9,10-Dihydroxystearic acid

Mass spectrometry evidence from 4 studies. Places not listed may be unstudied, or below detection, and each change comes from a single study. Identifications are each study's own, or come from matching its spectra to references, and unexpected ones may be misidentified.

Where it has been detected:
- blood plasma (Homo sapiens) | 2 studies
- feces (Homo sapiens) | 1 study
- liver (Mus musculus) | 1 study

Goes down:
- human feces | colorectal adenoma vs healthy controls | 4x (n=30)
- human feces | colorectal cancer vs healthy controls | 2.8x (n=30)
- liver of 16-week-old C3H mice | tx-j Atp7b mutant (Wilson disease model) vs C3H control | 1.6x (n=12)